**Aedes aegypti 5576082, Peptidase M24 domain-containing protein**

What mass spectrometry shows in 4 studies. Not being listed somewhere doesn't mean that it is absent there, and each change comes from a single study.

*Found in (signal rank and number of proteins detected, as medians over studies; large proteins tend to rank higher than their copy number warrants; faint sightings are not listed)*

* testis (Aedes aegypti with Wolbachia pipientis) | rank 140 of 2400 (1 study)
* embryo (Aedes aegypti with Wolbachia pipientis) | rank 100 of 1000 (1 study)
* midgut | rank 240 of 2900 (1 study)
* Aag-2 cells | rank 180 of 1400 (1 study)
* larva | rank 150 of 860 (1 study)
* adult female | rank 130 of 450 (1 study)
* Aag-2 cells (Aedes aegypti with Chikungunya virus) | rank 380 of 1300 (1 study)